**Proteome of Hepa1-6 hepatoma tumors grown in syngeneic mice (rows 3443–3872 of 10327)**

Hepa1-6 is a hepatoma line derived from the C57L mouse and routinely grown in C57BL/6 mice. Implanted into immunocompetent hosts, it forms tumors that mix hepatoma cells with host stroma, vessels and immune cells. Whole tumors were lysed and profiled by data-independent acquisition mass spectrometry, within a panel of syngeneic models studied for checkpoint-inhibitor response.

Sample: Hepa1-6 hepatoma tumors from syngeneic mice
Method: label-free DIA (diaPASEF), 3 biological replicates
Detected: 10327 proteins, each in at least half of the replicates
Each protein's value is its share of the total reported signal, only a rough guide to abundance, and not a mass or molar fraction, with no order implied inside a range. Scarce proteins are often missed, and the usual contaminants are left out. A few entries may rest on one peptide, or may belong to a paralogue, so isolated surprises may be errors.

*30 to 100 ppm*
Aatf
Abcb1a
Abcd1
Acot2
Acox3
Ada
Adam9
Agpat1
Aida
Aldh5a1
Amfr
Anapc1
Ano10
Apoc3
Ash2l
Ate1
Atg5
Atxn7l3b
Avl9
C8a
Ccdc25
Ccnk
Cdh13
Cdk11b
Cenpa
Cert1
Chchd4
Clp1
Clptm1l
Cmtm7
Cog4
Cops7b
Coq6
Coq8b
Cpped1
Cpsf4
Cpxm2
Ctbs
Cwc27
Cyth4
Dctn6
Ddrgk1
Ddx41
Ddx50
Dennd4c
Dhx30
Diaph2
Dip2b
Dmd
Dnajc19
Dock10
Dock2
Dock9
Dsg2
Echdc1
Edc3
Eml3
Eng
Entpd2
Epha2
Esf1
Exoc2
Fah
Fam177a1
Fam210b
Fblim1
Fntb
FRRS1
Fut8
Galt
Gapdhs
Gcc1
Gclc
Gga1
Git2
Gle1
Glmp
Gnpat
Gpld1
Gyg1
H2-Eb1
Hars2
Helz2
Hgh1
Hikeshi
Hint2
Hmgcl
Hpdl
Hpf1
Hsbp1
Hspb1
Igf2bp2
Inppl1
Insr
IntS13
Ints14
Ints6
Itch
Itgal
Kdelr2
Kdm2a
Kdsr
Kif2c
Klc3
Limd1
Luzp1
Mad1l1
Mal2
Map2k2
Mapk9
Mars2
Mcrip1
Mettl13
Mff
Micu1
Mocs3
Mphosph10
Mprip
Mrc2
Mre11
Mrpl10
Mrpl14
Mrpl44
Mrps30
Msh2
Mtmr6
Naa20
Ncf1
Ndufa3
Necap1
Nedd1
Nek9
Ngly1
Niban1
Nmes1
Nmt2
Noc4l
Ntan1
Nudcd3
Nudt17
Nufip2
Parp14
Parp3
Pdlim2
Pex5
Pgam2
Pla1a
Poglut2
Pola2
Polr1a
Polr2d
Polr2i
Ppfibp2
Ppp1r8
Ppp2r5a
Ppp4r3a
Ptp4a2
Ptpn12
Ptpra
Pycard
Pyhin1
Q8WUR0, Protein C19orf12 homolog
Qtrt2
Rabgap1
Rabif
Rbpj
Rbsn
Renbp
Rexo2
Rfc3
Rhot2
Ric1
Ripk3
Rnf121
Rpp40
Rraga
Rtf1
Scaf4
Sde2
Siae
Sirt2
Slc1a4
Slmap
Snx7
Spats2
Spg7
Stx5
Stx8
Tbc1d1
Tbc1d13
Tbxas1
Tefm
Timm22
Tmem106b
Tmem176b
Tmprss6
Tnfaip8
Trim14
Trmt5
Tsc22d4
Ube4b
Uck2
Uprt
Usp8
Utp25
Vars2
Vma22
Vps26c
Vps45
Wasl
Wdr74
Xrcc1
Ythdf1
Zbtb8os

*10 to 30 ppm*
Abca4
Acot13
Acyp1
Adgre1
Agap1
Agt
Akap13
Anapc5
Anapc7
Arfgap3
Arhgef2
Arid1a
Arid1b
Arid2
Arpc1a
Aspa
Aspscr1
Atg16l1
Atp2a3
Aup1
Bcar3
Bcl7b
Ca4
Card19
Cbl
Ccdc124
Ccnt1
Cd1d1
Cdk16
Cds2
Cers5
Chchd2
Chmp2b
Clybl
Cnot11
Cobll1
Cog3
Commd7
Commd8
Crbn
Csnk1g3
Cst3
Ctr9
Cttnbp2nl
Ctu2
Cyba
D2hgdh
Dbr1
Dcaf13
Dcaf7
Ddx51
Ddx52
Derl2
Dgka
Dmac2
Dmap1
Dnai4
Dnajc24
Dohh
Dpagt1
Dph2
Eif4e2
Erlin1
Etv6
Exoc8
Fam114a1
Fbln5
Fdx1
Flad1
Fmod
Gaa
Gan
Gla
Golt1b
Gpaa1
Hbs1l
Hid1
Htatsf1
Igfbp7
Ikbkg
Il4i1
Imp3
Inpp1
Ints10
Itgb3
Lclat1
Lig1
Lipa
Lmbrd1
Lrrc41
Lrrc57
Ly6a
Maea
Maip1
Man1a1
Map1lc3b
Marchf11
Mbd2
Mcat
Mecp2
Mfn1
Mgat2
Mpc1
Mpeg1
Mrpl1
Mrpl20
Mrpl40
Mrpl48
Mrpl58
Myo1f
Myo9b
Ncbp2
Ndufaf7
Nectin2
Nelfcd
Neto1
Ngdn
Nol9
Nt5e
Nubp2
Nudt8
Numb
Ogfod3
Os9
Ovca2
Pak1ip1
Pcbd2
Pelo
Pias2
Pih1d1
Pik3r1
Pik3r4
Pisd
Pla2g7
Plau
Plvap
Plxna1
Pml
Pnpo
Pogz
Pold2
Polr3f
Ppp2r5c
Ppp6r1
Prkci
Prp4k
Prrc1
Ptpmt1
Ptpn2
Ptpre
Pus7
Pygl
Q8VE95, UPF0598 protein C8orf82 homolog
Qdpr
Qrsl1
Rad1
Rasa3
Rin3
Ring1
Riox2
Rmdn1
Rnf14
Rpp25l
S100a4
Sap30bp
Scrn2
Sdf2
Serpinb11
Serpind1
Setd3
Sfxn2
Sipa1
Slc12a9
Slc35c1
Slfn8
Smpd2
Smyd5
Snf8
Sqle
Srbd1
Stx4
Synpo
Tatdn1
Tbc1d10a
Tbcc
Tbrg1
Tfip11
Tgfb1
Thoc5
Timm29
Timm9
Tmem97
Tmsb10
Tor3a
Tpmt
Tpsb2
Trappc1
Trim24
Trim56
Trp53i11
Tubgcp2
Ube2g1
Ube3c
Uckl1
Usp24
Utp3
Uxs1
Vcam1
Vps52
Wapl
Yipf4
Znf330
Znf598
Zng1
Znrd2
Zswim8